## Escherichia coli fepC, Ferric enterobactin transport ATP-binding protein FepC

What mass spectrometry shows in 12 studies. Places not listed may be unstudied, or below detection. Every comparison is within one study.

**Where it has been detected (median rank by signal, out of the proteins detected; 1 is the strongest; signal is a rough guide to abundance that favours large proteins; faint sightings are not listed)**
- cultured cells (Escherichia coli with Escherichia virus T7)  rank 1400 of 2700 (1 study)
- cultured cells  rank 1400 of 2300 (5 studies, 1000 to 1400)

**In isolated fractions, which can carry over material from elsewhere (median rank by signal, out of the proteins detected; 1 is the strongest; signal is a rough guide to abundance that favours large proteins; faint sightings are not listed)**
- cultured cells, insoluble fraction  rank 600 of 2200 (1 study)
- cultured cells, protein aggregates  rank 690 of 2400 (1 study)

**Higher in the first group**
- fur ryhB double deletion vs wild type, aerobic growth [uropathogenic Escherichia coli CFT073 cells grown in MOPS glucose minimal medium]: 12-fold (n=3)
- fur deletion vs wild type, anaerobic growth [Escherichia coli K-12 MG1655 cells grown in MOPS glucose minimal medium]: 330-fold (n=3)
- fur ryhB double deletion vs wild type, anaerobic growth [Escherichia coli K-12 MG1655 cells grown in MOPS glucose minimal medium]: 310-fold (n=3)
- fur deletion vs wild type, aerobic growth [Escherichia coli K-12 MG1655 cells grown in MOPS glucose minimal medium]: 36-fold (n=3); this study has 2 more such comparisons
- sdsR deletion vs wild type [Escherichia coli K-12 MG1655 cells grown in Gutnick minimal medium and nitrogen-starved for 24 h]: 1.4-fold (n=3)
- hfq deletion vs wild type [Escherichia coli K-12 MG1655 cells grown in Gutnick minimal medium and nitrogen-starved for 24 h]: 1.5-fold (n=3)
- 2,2'-dipyridyl (iron chelation) vs no chelator, in tusA deletion [Escherichia coli BW25113 cells grown anaerobically in LB with nitrate]: quantified only in ΔtusA + dipyridyl (n=3)

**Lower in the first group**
- editing-deficient IleRS vs wild-type IleRS, both with clpB deletion and valine added [Escherichia coli K-12 cells]: 4.9-fold (n=4)
- editing-deficient IleRS vs wild-type IleRS, both with clpB deletion and norvaline added [Escherichia coli K-12 cells]: 3.7-fold (n=4)
- valine added vs no addition, editing-deficient IleRS with clpB deletion [Escherichia coli K-12 cells]: 3.1-fold (n=4)
- norvaline added vs no addition, editing-deficient IleRS with clpB deletion [Escherichia coli K-12 cells]: 2.4-fold (n=4); this study has 2 more such comparisons
- exponential phase vs lag phase [Escherichia coli K-12 DH5α cells grown in M9LB medium]: 1.3-fold (n=3)
- nitroxoline-resistant mutant M10 vs wild type [Escherichia coli ATCC 25922 grown to early stationary phase in Mueller-Hinton broth]: 2.1-fold (n=4)
- corramycin (0.125x MIC) vs DMSO [Escherichia coli ATCC 25922 cells grown in LB to early stationary phase]: 2-fold (n=4)